# Protein abundance in Nitrospira marina Nb-295 batch cultures grown under atmospheric and low oxygen [1-239 of 1913]

Nitrospira marina Nb-295 is a marine nitrite-oxidizing bacterium that gains energy by oxidizing nitrite to nitrate and fixes CO2 through the reductive tricarboxylic acid (rTCA) cycle, although this study found it can also grow chemoorganotrophically on formate and is thus not an obligate chemolithoautotroph. Cultures were grown either under atmospheric oxygen or at about 5.6 µM dissolved oxygen, harvested during exponential growth and filtered. Whole-cell proteomes from both conditions were pooled here to show which proteins are most abundant overall.

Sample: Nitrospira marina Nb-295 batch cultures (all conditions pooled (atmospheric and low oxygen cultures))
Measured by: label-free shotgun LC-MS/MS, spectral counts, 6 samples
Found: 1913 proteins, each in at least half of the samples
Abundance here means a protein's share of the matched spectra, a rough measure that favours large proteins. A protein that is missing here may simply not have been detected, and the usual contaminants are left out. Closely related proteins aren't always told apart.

Rank,Gene or accession,Protein name,Abundance (ppm),Detected in
1,2597406883,LX98DRAFT_0404 Molybdopterin oxidoreductase,15000,6/6
2,2597408381,LX98DRAFT_1902 chaperonin GroL,14000,6/6
3,2597406880,LX98DRAFT_0401 hypothetical protein,9100,6/6
4,2597406641,"LX98DRAFT_0162 isocitrate dehydrogenase, NADP-dependent, monomeric type",8600,6/6
5,2597406480,LX98DRAFT_0001 Molybdopterin oxidoreductase,8300,6/6
6,2597407137,LX98DRAFT_0658 hypothetical protein,8100,6/6
7,2597409960,LX98DRAFT_3481 DNA-directed RNA polymerase subunit beta (EC 2.7.7.6),8100,6/6
8,2597409959,LX98DRAFT_3480 DNA-directed RNA polymerase subunit beta' (EC 2.7.7.6),7600,6/6
9,2597406885,LX98DRAFT_0406 4Fe-4S dicluster domain,6000,6/6
10,2597409086,LX98DRAFT_2607 Multicopper oxidase,5500,5/6
11,2597406645,LX98DRAFT_0166 aconitase (EC 4.2.1.3),5500,6/6
12,2597409764,LX98DRAFT_3285 hypothetical protein,5400,6/6
13,2597406644,LX98DRAFT_0165 ATP citrate lyase subunit 2 (EC 2.3.3.8),5300,6/6
14,2597407158,"LX98DRAFT_0679 Cytochrome c, mono- and diheme variants",5100,6/6
15,2597408583,LX98DRAFT_2104 chaperone protein DnaK,5000,6/6
16,2597409835,LX98DRAFT_3356 ribonucleoside-diphosphate reductase class II (EC 1.17.4.-),4800,6/6
17,2597406875,LX98DRAFT_0396 Molybdopterin oxidoreductase,4500,6/6
18,2597407126,LX98DRAFT_0647 glutamate synthase (NADH) large subunit (EC 1.4.1.14),4400,6/6
19,2597409870,LX98DRAFT_3391 Alginate export,4300,6/6
20,2597409955,LX98DRAFT_3476 translation elongation factor 1A (EF-1A/EF-Tu),4300,6/6
21,2597410543,LX98DRAFT_4064 ATP synthase F1 subcomplex beta subunit,4000,6/6
22,2597409739,"LX98DRAFT_3260 ATPases with chaperone activity, ATP-binding subunit",4000,6/6
23,2597408195,LX98DRAFT_1716 L-glutamine synthetase (EC 6.3.1.2),3900,6/6
24,2597406919,LX98DRAFT_0440 polyribonucleotide nucleotidyltransferase,3900,6/6
25,2597406643,LX98DRAFT_0164 ATP citrate lyase subunit 1 (EC 2.3.3.8),3600,6/6
26,2597410750,LX98DRAFT_4271 NAD/NADP transhydrogenase alpha subunit,3500,6/6
27,2597406629,"LX98DRAFT_0150 Pyruvate:ferredoxin oxidoreductase and related 2-oxoacid:ferredoxin oxidoreductases, alpha subunit",3500,6/6
28,2597407156,LX98DRAFT_0677 hypothetical protein,3400,6/6
29,2597409956,LX98DRAFT_3477 translation elongation factor 2 (EF-2/EF-G),3300,6/6
30,2597406628,LX98DRAFT_0149 CO dehydrogenase beta subunit/acetyl-CoA synthase epsilon subunit,3300,6/6
31,2597407155,"LX98DRAFT_0676 Cytochrome bd-type quinol oxidase, subunit 1",3200,6/6
32,2597408267,"LX98DRAFT_1788 periplasmic serine protease, Do/DeqQ family",3200,6/6
33,2597410417,LX98DRAFT_3938 trigger factor,3200,6/6
34,2597407546,LX98DRAFT_1067 pyruvate phosphate dikinase (EC 2.7.9.1),3100,6/6
35,2597409981,LX98DRAFT_3502 SSU ribosomal protein S1P,3100,6/6
36,2597410137,LX98DRAFT_3658 D-3-phosphoglycerate dehydrogenase,3000,6/6
37,2597409859,LX98DRAFT_3380 transcription termination factor Rho,2900,6/6
38,2597406593,"LX98DRAFT_0114 Sulfite reductase, beta subunit (hemoprotein)",2900,6/6
39,2597406914,LX98DRAFT_0435 bacterial translation initiation factor 2 (bIF-2),2900,6/6
40,2597410679,LX98DRAFT_4200 methionine adenosyltransferase (EC 2.5.1.6),2900,6/6
41,2597406625,"LX98DRAFT_0146 Pyruvate:ferredoxin oxidoreductase and related 2-oxoacid:ferredoxin oxidoreductases, beta subunit",2900,6/6
42,2597406688,"LX98DRAFT_0209 Pyruvate:ferredoxin oxidoreductase and related 2-oxoacid:ferredoxin oxidoreductases, alpha subunit",2800,6/6
43,2597410678,LX98DRAFT_4199 adenosylhomocysteinase (EC 3.3.1.1),2800,6/6
44,2597407144,LX98DRAFT_0665 hypothetical protein,2700,6/6
45,2597410680,LX98DRAFT_4201 Universal stress protein UspA and related nucleotide-binding proteins,2700,6/6
46,2597409590,LX98DRAFT_3111 protein translocase subunit secA,2700,6/6
47,2597406722,LX98DRAFT_0243 cysteine desulfurase IscS,2700,6/6
48,2597408563,LX98DRAFT_2084 methionine synthase (B12-dependent) (EC 2.1.1.13),2600,6/6
49,2597408036,LX98DRAFT_1557 NHL repeat,2600,6/6
50,2597410352,LX98DRAFT_3873 hypothetical protein,2600,6/6
51,2597410707,LX98DRAFT_4228 Leucyl aminopeptidase,2500,6/6
52,2597410289,LX98DRAFT_3810 Uncharacterized anaerobic dehydrogenase,2500,6/6
53,2597409925,LX98DRAFT_3446 DNA-directed RNA polymerase subunit alpha (EC 2.7.7.6),2500,6/6
54,2597408587,LX98DRAFT_2108 IPT/TIG domain,2500,6/6
55,2597406921,LX98DRAFT_0442 hypothetical protein,2400,6/6
56,2597410745,LX98DRAFT_4266 glycine/sarcosine N-methyltransferase (EC 2.1.1.156),2400,6/6
57,2597408948,LX98DRAFT_2469 hypothetical protein,2300,6/6
58,2597409751,LX98DRAFT_3272 ATP-dependent metalloprotease FtsH,2300,6/6
59,2597407021,LX98DRAFT_0542 proteasome ATPase,2200,6/6
60,2597410509,LX98DRAFT_4030 ATP-grasp domain,2200,6/6
61,2597408035,LX98DRAFT_1556 inosine-5'-monophosphate dehydrogenase (EC 1.1.1.205),2200,6/6
62,2597409775,LX98DRAFT_3296 Helix-hairpin-helix motif,2200,6/6
63,2597406690,"LX98DRAFT_0211 2-oxoacid:acceptor oxidoreductase, gamma subunit, pyruvate/2-ketoisovalerate family",2200,6/6
64,2597406546,LX98DRAFT_0067 maltodextrin phosphorylase,2200,6/6
65,2597408198,LX98DRAFT_1719 ATP-dependent chaperone ClpB,2200,6/6
66,2597406922,LX98DRAFT_0443 hypothetical protein,2100,6/6
67,2597409555,LX98DRAFT_3076 ketol-acid reductoisomerase (EC 1.1.1.86),2100,6/6
68,2597409745,LX98DRAFT_3266 Highly conserved protein containing a thioredoxin domain,2100,6/6
69,2597407131,LX98DRAFT_0652 hypothetical protein,2100,6/6
70,2597408686,"LX98DRAFT_2207 DhnA-type fructose-1,6-bisphosphate aldolase and related enzymes",2100,6/6
71,2597408092,"LX98DRAFT_1613 type VI secretion protein, EvpB/VC_A0108 family",2100,6/6
72,2597409572,LX98DRAFT_3093 IMP cyclohydrolase (EC 3.5.4.10)/phosphoribosylaminoimidazolecarboxamide formyltransferase (EC 2.1.2.3),2000,6/6
73,2597410115,LX98DRAFT_3636 Rieske Fe-S protein,2000,6/6
74,2597410524,LX98DRAFT_4045 DNA gyrase subunit B (EC 5.99.1.3),2000,6/6
75,2597410156,LX98DRAFT_3677 Uncharacterized protein conserved in bacteria (DUF2309),2000,6/6
76,2597409666,"LX98DRAFT_3187 transketolase, bacterial and yeast",2000,6/6
77,2597410414,LX98DRAFT_3935 DNA topoisomerase I (EC 5.99.1.2),2000,6/6
78,2597406504,LX98DRAFT_0025 glycine dehydrogenase (decarboxylating) alpha subunit (EC 1.4.4.2)/glycine dehydrogenase (decarboxylating) beta subunit (EC 1.4.4.2),2000,6/6
79,2597407658,LX98DRAFT_1179 Peroxiredoxin,2000,6/6
80,2597407953,LX98DRAFT_1474 Protein of unknown function (DUF3313),2000,6/6
81,2597407294,LX98DRAFT_0815 Uncharacterized conserved protein,1900,6/6
82,2597408069,LX98DRAFT_1590 threonine synthase,1900,6/6
83,2597408641,"LX98DRAFT_2162 alpha-1,4-glucan:maltose-1-phosphate maltosyltransferase",1900,6/6
84,2597409961,LX98DRAFT_3482 ribosomal protein L7/L12,1900,6/6
85,2597406648,LX98DRAFT_0169 succinyl-CoA synthetase (ADP-forming) beta subunit (EC 6.2.1.5),1900,6/6
86,2597407751,"LX98DRAFT_1272 RNA polymerase, sigma 70 subunit, RpoD",1900,6/6
87,2597408640,LX98DRAFT_2161 trehalose synthase,1800,6/6
88,2597408867,LX98DRAFT_2388 Outer membrane cobalamin receptor protein,1800,6/6
89,2597406913,LX98DRAFT_0434 NusA antitermination factor,1800,6/6
90,2597407170,LX98DRAFT_0691 hypothetical protein,1800,6/6
91,2597410746,LX98DRAFT_4267 FOG: HEAT repeat,1800,6/6
92,2597407173,LX98DRAFT_0694 Ethylbenzene dehydrogenase,1800,6/6
93,2597409897,LX98DRAFT_3418 Phosphate-selective porin,1800,6/6
94,2597407933,LX98DRAFT_1454 Protein of unknown function (DUF3604),1800,6/6
95,2597407078,LX98DRAFT_0599 condensin subunit Smc,1800,6/6
96,2597408591,LX98DRAFT_2112 protein RecA,1800,6/6
97,2597406557,LX98DRAFT_0078 hypothetical protein,1800,6/6
98,2597409950,LX98DRAFT_3471 LSU ribosomal protein L2P,1800,6/6
99,2597410123,LX98DRAFT_3644 1-deoxy-D-xylulose-5-phosphate synthase (EC 2.2.1.7),1800,6/6
100,2597408318,LX98DRAFT_1839 acetyl-coenzyme A synthetase (EC 6.2.1.1),1800,6/6
101,2597406779,LX98DRAFT_0300 CHAT domain/Lecithin:cholesterol acyltransferase,1700,6/6
102,2597409953,LX98DRAFT_3474 LSU ribosomal protein L3P,1700,6/6
103,2597410108,"LX98DRAFT_3629 Cytochrome C oxidase, cbb3-type, subunit III/Cytochrome c",1700,6/6
104,2597410087,LX98DRAFT_3608 metal dependent phosphohydrolase,1700,6/6
105,2597408108,"LX98DRAFT_1629 type VI secretion ATPase, ClpV1 family",1700,6/6
106,2597408346,LX98DRAFT_1867 carbamoyl-phosphate synthase large subunit,1600,6/6
107,2597409557,"LX98DRAFT_3078 acetolactate synthase, large subunit (EC 2.2.1.6)",1600,6/6
108,2597410736,LX98DRAFT_4257 UDP-glucose dehydrogenase,1600,6/6
109,2597406689,"LX98DRAFT_0210 Pyruvate:ferredoxin oxidoreductase and related 2-oxoacid:ferredoxin oxidoreductases, beta subunit",1600,6/6
110,2597410390,LX98DRAFT_3911 Matrixin,1600,6/6
111,2597407925,LX98DRAFT_1446 Arylsulfatase A and related enzymes,1600,6/6
112,2597410666,LX98DRAFT_4187 aldehyde dehydrogenase (acceptor) (EC 1.2.99.3),1600,6/6
113,2597410150,LX98DRAFT_3671 Periplasmic glucans biosynthesis protein,1600,6/6
114,2597408604,LX98DRAFT_2125 SSU ribosomal protein S2P,1600,6/6
115,2597408013,LX98DRAFT_1534 Predicted Zn-dependent peptidases,1600,6/6
116,2597409941,LX98DRAFT_3462 Ribosomal protein L5,1500,6/6
117,2597410541,LX98DRAFT_4062 ATP synthase F1 subcomplex alpha subunit,1500,6/6
118,2597409583,"LX98DRAFT_3104 NADH-quinone oxidoreductase, chain G",1500,6/6
119,2597410405,"LX98DRAFT_3926 3-isopropylmalate dehydratase, large subunit (EC 4.2.1.33)",1500,6/6
120,2597408453,LX98DRAFT_1974 oxaloacetate decarboxylase alpha subunit,1500,6/6
121,2597408292,LX98DRAFT_1813 enolase (EC 4.2.1.11),1500,6/6
122,2597409106,LX98DRAFT_2627 ATP-dependent metalloprotease FtsH,1500,6/6
123,2597410525,"LX98DRAFT_4046 DNA polymerase III, beta subunit",1500,6/6
124,2597408671,LX98DRAFT_2192 isoamylase,1500,6/6
125,2597409469,LX98DRAFT_2990 OmpA family,1500,6/6
126,2597410412,,1500,6/6
127,2597407093,LX98DRAFT_0614 Isoleucyl-tRNA synthetase (EC 6.1.1.5),1500,6/6
128,2597409947,LX98DRAFT_3468 SSU ribosomal protein S3P,1500,6/6
129,2597408578,LX98DRAFT_2099 valyl-tRNA synthetase (EC 6.1.1.9),1500,6/6
130,2597409665,LX98DRAFT_3186 transaldolase (EC 2.2.1.2),1500,6/6
131,2597409187,LX98DRAFT_2708 serine hydroxymethyltransferase (EC 2.1.2.1),1500,6/6
132,2597408597,LX98DRAFT_2118 hypothetical protein,1400,6/6
133,2597407088,LX98DRAFT_0609 hydroxymethylpyrimidine synthase,1400,6/6
134,2597410376,"LX98DRAFT_3897 GAF domain/Histidine kinase-, DNA gyrase B-, and HSP90-like ATPase",1400,6/6
135,2597406681,"LX98DRAFT_0202 ATP-dependent protease HslVU, ATPase subunit",1400,6/6
136,2597406481,LX98DRAFT_0002 4Fe-4S dicluster domain,1400,6/6
137,2597409790,"LX98DRAFT_3311 glyceraldehyde-3-phosphate dehydrogenase, type I",1400,6/6
138,2597409987,LX98DRAFT_3508 histidinol phosphate aminotransferase apoenzyme (EC 2.6.1.9),1400,6/6
139,2597408986,LX98DRAFT_2507 Catalase,1400,6/6
140,2597406672,LX98DRAFT_0193 protease FtsH subunit HflC,1400,6/6
141,2597410064,LX98DRAFT_3585 cell division protein FtsZ,1400,6/6
142,2597406767,LX98DRAFT_0288 endopeptidase La,1400,6/6
143,2597407127,LX98DRAFT_0648 glutamate synthase (NADH) small subunit (EC 1.4.1.14),1400,6/6
144,2597410163,LX98DRAFT_3684 leucyl-tRNA synthetase (EC 6.1.1.4),1400,6/6
145,2597410134,"LX98DRAFT_3655 Flp pilus assembly protein TadD, contains TPR repeats",1400,6/6
146,2597408271,LX98DRAFT_1792 molybdenum cofactor synthesis domain,1400,6/6
147,2597410013,"LX98DRAFT_3534 ribosomal protein L25, Ctc-form",1400,6/6
148,2597410404,"LX98DRAFT_3925 3-isopropylmalate dehydratase, small subunit (EC 4.2.1.33)",1300,6/6
149,2597406622,LX98DRAFT_0143 hypothetical protein,1300,6/6
150,2597410138,LX98DRAFT_3659 phosphoserine aminotransferase apoenzyme (EC 2.6.1.52),1300,6/6
151,2597407927,LX98DRAFT_1448 Arylsulfatase A and related enzymes,1300,6/6
152,2597408279,LX98DRAFT_1800 periplasmic chaperone for outer membrane proteins Skp,1300,6/6
153,2597410132,LX98DRAFT_3653 nucleotide sugar dehydrogenase,1300,6/6
154,2597409175,LX98DRAFT_2696 ATPases involved in chromosome partitioning,1300,6/6
155,2597407142,LX98DRAFT_0663 FOG: HEAT repeat,1300,6/6
156,2597409117,LX98DRAFT_2638 Peroxiredoxin,1300,6/6
157,2597408222,"LX98DRAFT_1743 Histidine kinase-, DNA gyrase B-, and HSP90-like ATPase",1300,6/6
158,2597408190,LX98DRAFT_1711 Outer membrane protein family (DUF1597),1300,6/6
159,2597406687,LX98DRAFT_0208 CO dehydrogenase beta subunit/acetyl-CoA synthase epsilon subunit,1300,6/6
160,2597409893,"LX98DRAFT_3414 P pilus assembly/Cpx signaling pathway, periplasmic inhibitor/zinc-resistance associated protein",1300,6/6
161,2597406928,LX98DRAFT_0449 homoserine dehydrogenase (EC 1.1.1.3),1300,6/6
162,2597408590,LX98DRAFT_2111 alanyl-tRNA synthetase (EC 6.1.1.7),1300,6/6
163,2597408014,LX98DRAFT_1535 Predicted Zn-dependent peptidases,1300,6/6
164,2597408645,LX98DRAFT_2166 transketolase (EC 2.2.1.1),1300,6/6
165,2597410416,"LX98DRAFT_3937 ATP-dependent Clp endopeptidase, proteolytic subunit ClpP",1300,6/6
166,2597410563,"LX98DRAFT_4084 ABC-type uncharacterized transport system involved in gliding motility, auxiliary component",1300,6/6
167,2597409910,"LX98DRAFT_3431 UTP--GlnB (protein PII) uridylyltransferase, GlnD",1200,6/6
168,2597410752,LX98DRAFT_4273 NAD/NADP transhydrogenase beta subunit,1200,6/6
169,2597407107,LX98DRAFT_0628 Predicted dehydrogenases and related proteins,1200,6/6
170,2597407164,"LX98DRAFT_0685 protein-export membrane protein, SecD/SecF family",1200,6/6
171,2597408673,"LX98DRAFT_2194 alpha-1,4-glucan:alpha-1,4-glucan 6-glycosyltransferase",1200,6/6
172,2597408605,LX98DRAFT_2126 translation elongation factor Ts (EF-Ts),1200,6/6
173,2597410328,LX98DRAFT_3849 daunorubicin resistance ABC transporter ATP-binding subunit,1200,6/6
174,2597407183,LX98DRAFT_0704 dihydroxyacid dehydratase (EC 4.2.1.9),1200,6/6
175,2597407176,LX98DRAFT_0697 Tetratricopeptide repeat/TPR repeat,1200,6/6
176,2597406743,"LX98DRAFT_0264 Type IIA topoisomerase (DNA gyrase/topo II, topoisomerase IV), A subunit",1200,6/6
177,2597409700,"LX98DRAFT_3221 Amylo-alpha-1,6-glucosidase/F5/8 type C domain",1200,6/6
178,2597409791,LX98DRAFT_3312 phosphoglycerate kinase (EC 2.7.2.3),1200,6/6
179,2597409778,LX98DRAFT_3299 Rhodanese-related sulfurtransferase,1200,6/6
180,2597410110,"LX98DRAFT_3631 Cytochrome C oxidase, cbb3-type, subunit III",1200,6/6
181,2597406745,LX98DRAFT_0266 rod shape-determining protein MreB,1200,6/6
182,2597408374,LX98DRAFT_1895 adenylosuccinate lyase,1200,6/6
183,2597407939,LX98DRAFT_1460 Domain of unknown function (DUF4410),1200,6/6
184,2597409852,LX98DRAFT_3373 histidinol dehydrogenase (EC 1.1.1.23),1200,6/6
185,2597406726,LX98DRAFT_0247 Chaperone protein HscA,1200,6/6
186,2597407237,LX98DRAFT_0758 Polysaccharide biosynthesis/export protein,1200,6/6
187,2597407434,LX98DRAFT_0955 Tetratricopeptide repeat,1100,6/6
188,2597406904,LX98DRAFT_0425 Adenylosuccinate synthetase (EC 6.3.4.4),1100,6/6
189,2597409150,LX98DRAFT_2671 Uncharacterized conserved protein,1100,6/6
190,2597407695,LX98DRAFT_1216 GTP-binding protein TypA/BipA,1100,6/6
191,2597408240,"LX98DRAFT_1761 aminopeptidase N, Escherichia coli type",1100,6/6
192,2597408100,LX98DRAFT_1621 Putative MetA-pathway of phenol degradation,1100,6/6
193,2597407300,"LX98DRAFT_0821 Sulfite reductase, beta subunit (hemoprotein)",1100,6/6
194,2597406800,LX98DRAFT_0321 ATP synthase F0 subcomplex B subunit,1100,6/6
195,2597406566,LX98DRAFT_0087 TPR repeat,1100,6/6
196,2597406895,"LX98DRAFT_0416 NADH:ubiquinone oxidoreductase, NADH-binding (51 kD) subunit",1100,6/6
197,2597408595,LX98DRAFT_2116 Uncharacterized conserved protein,1100,6/6
198,2597406588,LX98DRAFT_0109 adenylylsulfate kinase (EC 2.7.1.25)/sulfate adenylyltransferase subunit 1 (EC 2.7.7.4),1100,6/6
199,2597409549,LX98DRAFT_3070 aspartate-semialdehyde dehydrogenase (peptidoglycan organisms),1100,6/6
200,2597409926,LX98DRAFT_3447 SSU ribosomal protein S4P,1100,6/6
201,2597409988,LX98DRAFT_3509 chorismate mutase (EC 5.4.99.5),1100,6/6
202,2597407020,LX98DRAFT_0541 proteasome accessory factor PafA2,1100,6/6
203,2597409664,LX98DRAFT_3185 glucose-6-phosphate 1-dehydrogenase,1100,6/6
204,2597406626,"LX98DRAFT_0147 2-oxoacid:acceptor oxidoreductase, gamma subunit, pyruvate/2-ketoisovalerate family",1100,6/6
205,2597410542,LX98DRAFT_4063 ATP synthase F1 subcomplex gamma subunit,1100,6/6
206,2597406649,"LX98DRAFT_0170 succinyl-CoA synthetase, alpha subunit",1100,6/6
207,2597409551,LX98DRAFT_3072 3-isopropylmalate dehydrogenase (EC 1.1.1.85),1100,6/6
208,2597410423,"LX98DRAFT_3944 DNA polymerase III, tau subunit (EC 2.7.7.7)",1100,6/6
209,2597407302,LX98DRAFT_0823 TIGR03545 family protein,1100,6/6
210,2597410748,LX98DRAFT_4269 Type I phosphodiesterase / nucleotide pyrophosphatase,1100,6/6
211,2597410653,LX98DRAFT_4174 Proto-chlorophyllide reductase 57 kD subunit,1100,6/6
212,2597408128,LX98DRAFT_1649 PGAP1-like protein,1100,6/6
213,2597406877,LX98DRAFT_0398 4Fe-4S dicluster domain,1100,6/6
214,2597410523,LX98DRAFT_4044 DNA gyrase subunit A (EC 5.99.1.3),1100,6/6
215,2597410498,LX98DRAFT_4019 threonyl-tRNA synthetase (EC 6.1.1.3),1100,6/6
216,2597408354,LX98DRAFT_1875 CTP synthase (EC 6.3.4.2),1100,6/6
217,2597407516,LX98DRAFT_1037 N-acetyl-gamma-glutamyl-phosphate reductase (EC 1.2.1.38),1100,6/6
218,2597410480,LX98DRAFT_4001 Putative peptidoglycan binding domain,1100,6/6
219,2597407204,LX98DRAFT_0725 C-methyltransferase C-terminal domain/Putative zinc binding domain/Methyltransferase domain,1100,6/6
220,2597406646,LX98DRAFT_0167 4Fe-4S dicluster domain/2Fe-2S iron-sulfur cluster binding domain,1100,6/6
221,2597406545,LX98DRAFT_0066 hypothetical protein,1100,6/6
222,2597409164,LX98DRAFT_2685 AmmeMemoRadiSam system protein B,1100,6/6
223,2597406505,LX98DRAFT_0026 Imidazolonepropionase and related amidohydrolases,1100,6/6
224,2597409656,LX98DRAFT_3177 tol-pal system protein YbgF,1100,6/6
225,2597409986,LX98DRAFT_3507 3-deoxy-D-arabinoheptulosonate-7-phosphate synthase (EC 2.5.1.54),1100,6/6
226,2597408672,LX98DRAFT_2193 maltooligosyl trehalose hydrolase (EC 3.2.1.141),1100,6/6
227,2597406729,LX98DRAFT_0250 Peroxiredoxin,1000,6/6
228,2597409957,"LX98DRAFT_3478 ribosomal protein S7, bacterial/organelle",1000,6/6
229,2597406606,LX98DRAFT_0127 hypothetical protein,1000,6/6
230,2597406559,LX98DRAFT_0080 Periplasmic component of the Tol biopolymer transport system,1000,6/6
231,2597408439,LX98DRAFT_1960 Oligoendopeptidase F,1000,6/6
232,2597406647,LX98DRAFT_0168 Aspartate oxidase,1000,6/6
233,2597409914,LX98DRAFT_3435 chorismate synthase (EC 4.2.3.5),1000,6/6
234,2597410688,LX98DRAFT_4209 TRL-like protein family,1000,6/6
235,2597410671,LX98DRAFT_4192 diaminopimelate decarboxylase (EC 4.1.1.20),1000,6/6
236,2597410738,LX98DRAFT_4259 FOG: HEAT repeat,1000,6/6
237,2597410384,LX98DRAFT_3905 hypothetical protein,1000,6/6
238,2597408032,LX98DRAFT_1553 aspartyl-tRNA synthetase (EC 6.1.1.12),1000,6/6
239,2597410670,LX98DRAFT_4191 dihydrodipicolinate synthase (EC 4.2.1.52),1000,6/6

Several molybdopterin oxidoreductases and a 4Fe-4S dicluster protein are among the most abundant proteins; these are most likely subunits of nitrite oxidoreductase, the nitrite-oxidizing enzyme. Enzymes of the rTCA cycle are also prominent, including ATP citrate lyase, aconitase, NADP-dependent isocitrate dehydrogenase and pyruvate:ferredoxin oxidoreductase subunits, alongside chaperonin GroL, RNA polymerase and elongation factors. Because the two oxygen conditions are combined, ranks reflect an average across them. Values are shares of total spectral counts, not absolute amounts.